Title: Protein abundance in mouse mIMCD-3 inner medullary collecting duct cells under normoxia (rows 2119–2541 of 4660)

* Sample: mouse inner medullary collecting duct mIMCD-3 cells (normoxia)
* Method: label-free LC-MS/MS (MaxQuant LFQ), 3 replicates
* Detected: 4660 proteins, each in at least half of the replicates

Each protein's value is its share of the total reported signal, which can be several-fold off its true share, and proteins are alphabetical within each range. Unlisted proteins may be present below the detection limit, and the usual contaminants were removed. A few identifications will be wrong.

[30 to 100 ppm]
* 2200002D01Rik
* Aacs
* Aarsd1
* Abi1
* Acad8
* Acsl3
* Actr10
* Adar
* Adpgk
* Afg3l2
* Agfg1
* Alg2
* Alg5
* Ap2s1
* Ap3m1
* Appl1
* Arglu1
* Arl2
* Arl3
* Armc1
* Arpc1a
* Arpp19
* Atf7
* Atp6v0a1
* Atp6v1e1
* Atp6v1h
* Bckdha
* Bckdhb
* Bcl2l13
* Bicd2
* Brca1
* Brd4
* Bysl
* Cactin
* Cav1
* Ccdc6
* Ccdc86
* Ccnb1
* Cdca5
* Cdk12
* Cdk4
* Cebpz
* Cenpf
* Cep170
* Chaf1b
* Chchd2
* Chchd4
* Chd1
* Ciao1
* Ciapin1
* Cit
* Clpb
* Cmpk1
* Cnot2
* Cnpy3
* Cops7a
* Cpne1
* Creld1
* Crk
* Crkl
* Cryz
* Csnk1d
* Cstb
* Cul4b
* Dbr1
* Ddx31
* Ddx54
* Denr
* Dhrs1
* Dhrs13
* Dhrs7b
* Dhx16
* Dhx29
* Dhx37
* Dnaaf10
* Dnajb4
* Dnph1
* Dr1
* Ech1
* Echdc2
* Eci2
* Eed
* Eef1e1
* Emg1
* Ep300
* Ephx1
* Erbin
* Erlin1
* Ermp1
* Exosc2
* F11r
* Fads2
* Fads3
* Fam114a2
* Fam50a
* Fcho2
* Fdxr
* Fis1
* Fkbp9
* Fnbp4
* Fyco1
* Gadd45gip1
* Gak
* Gcc2
* Gclm
* Gfm2
* Gigyf2
* Git2
* Gna11
* Gng5
* Gnl1
* Gprc5a
* Gpt2
* Grb2
* Grhpr
* Grsf1
* Gsk3b
* Gtf3c5
* Gvin1
* Gyg1
* Gys1
* H2-K1
* Hagh
* Hbs1l
* Heatr3
* Heatr5b
* Hectd1
* Hexb
* Hgh1
* Hibadh
* Hmga2
* Hmgn2
* Hmmr
* Hscb
* Hspa2
* Hspbap1
* Htra2
* Igf1r
* Ilkap
* Ilvbl
* Inf2
* IntS13
* Ints5
* Ints7
* Irf3
* Isca2
* Ist1
* Itga5
* Jund
* Kif22
* Klc1
* Kntc1
* Kras
* Krr1
* Lamp1
* Lamtor1
* Lamtor3
* Larp4b
* Leo1
* Lias
* Limd2
* Lmf2
* Lrch4
* Lrp1
* Lrpap1
* Lrrfip2
* LRWD1
* Lsg1
* Lsm14a
* Lsm14b
* Lsm6
* Lsm7
* Lsm8
* Lsr
* Map3k20
* Mbd2
* Mbd3
* Mbnl2
* Mcm3ap
* Mcmbp
* Med1
* Mesd
* Mettl16
* Mff
* Mia2
* Mmgt1
* Morf4l1
* Mov10
* Mphosph10
* Mphosph8
* Mpp7
* Mrpl14
* Mrpl21
* Mrpl22
* Mrpl23
* Mrpl41
* Mrpl44
* Mrpl58
* Mrps15
* Mrps21
* Mrps26
* Mrps31
* Mrps35
* Msto1
* Naa10
* Napg
* Ncbp2
* Ncor1
* Ndufa13
* Ndufa7
* Ndufb4
* Ndufs8
* Nectin2
* Nedd4l
* Nelfb
* Ngdn
* Nit1
* Nle1
* Nmt2
* Nol7
* Nol9
* Nop16
* Npepl1
* Nrdc
* Nsdhl
* Nsrp1
* Nub1
* Nup210
* Nup54
* Nxt1
* Ociad1
* Ogfr
* Osbpl11
* Otud7b
* Pacsin3
* Papola/Papolb
* Pbdc1
* Pcbd2
* Pclaf
* Pcm1
* Pde12
* Pdhx
* Pelo
* Pepd
* Pfdn1
* Pfdn6
* Pfkp
* Pgm2
* Pgp
* Phf14
* Phf23
* Phldb1
* Phldb2
* Pin4
* Pip4k2c
* Plekhg3
* Plgrkt
* Pmf1
* Pmm2
* Pnkp
* Poglut2
* Polb
* Polr1a
* Polr2j
* Ppan
* Ppfia1
* Ppfibp1
* Ppie
* Ppif
* Ppil2
* Ppil3
* Ppme1
* Ppp1r10
* Ppp1r11
* Ppp1r14b
* Ppp1r18
* Ppp1r2
* Ppp1r9b
* Ppp2r5d
* Ppp4r3a
* Ppt1
* Prim1
* Prim2
* Prpf38a
* Ptbp2
* Ptges2
* Ptpn2
* Ptpn23
* Pura
* Pus1
* Q3TQI7 (Splicing factor C9orf78 homolog)
* Qdpr
* Rab11fip1
* Rab5a
* Rab5b
* Rab8a
* Rad23b
* Rad51
* Ranbp10
* Rap1gds1
* Rbm12
* Rbm19
* Rbm26
* Rbm27
* Rbm42
* Rbm47
* Rbm5
* Rbm7
* Rbms1
* Reep5
* Rexo4
* Rhoc
* Rhot2
* Rmdn1
* Rnf20
* Rrm2
* Rrp7a
* Rrp8
* Rsf1
* Rsu1
* Rtf1
* Samm50
* Sap30bp
* Scaf8
* Scamp1
* Sccpdh
* Sec16a
* Sel1l
* Selenof
* Senp1
* Septin10
* Sh3bgrl3
* Sh3gl1
* Sil1
* Sipa1
* Slc12a7
* Slc25a12
* Slc25a13
* Slc2a1
* Slc39a10
* Slc7a1
* Slfn9
* Smarcad1
* Smarcd1
* Snx12
* Snx9
* Sorbs3
* Sp1
* Spart
* Spint1
* Spr
* Sptbn2
* Sptlc1
* Sptlc2
* Src
* Srcap
* Srp14
* Srrm1
* Srsf4
* Stam2
* Stau1
* Sting1
* Stk3
* Strn
* Stx12
* Stxbp1
* Supv3l1
* Surf6
* Syf2
* Tacc3
* Tbc1d13
* Thoc5
* Thumpd1
* Thumpd3
* Tkfc
* Tmem214
* Tnpo3
* Tns3
* Tom1l2
* Tor1aip2
* Trim25
* Trim47
* Trip11
* Trip13
* Trir
* Trmt1
* Tsnax
* Ttc1
* Txlna
* Uba5
* Ube2n
* Ube2v2
* Ube3a
* Ubl4a
* Ubqln4
* Ubr5
* Ubxn4
* Ubxn7
* Uchl3
* Ugp2
* Urb1
* Utp6
* Vac14
* Vma22
* Vmp1
* Vps26a
* Vps45
* Vta1
* Wasf2
* Washc5
* Wdr11
* Wdr46
* Wdr55
* Wdr74
* Xpo7
* Yap1
* Yme1l1
* Zc3h15
* Zfp62
* Zmpste24
* Znf148
* Znf330
* Zpr1